**KLHL41 (kelch-like family member 41), Equus caballus**

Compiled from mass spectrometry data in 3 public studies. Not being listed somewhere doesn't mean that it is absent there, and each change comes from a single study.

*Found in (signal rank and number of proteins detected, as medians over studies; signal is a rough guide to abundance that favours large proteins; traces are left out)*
- left atrium — no. 460 of 3100 (3 studies, 300 to 600)
- right ventricle — no. 660 of 4600 (1 study)
- right atrium — no. 620 of 3900 (2 studies, 520 to 730)
- left ventricle — no. 1200 of 3600 (2 studies, 1100 to 1200)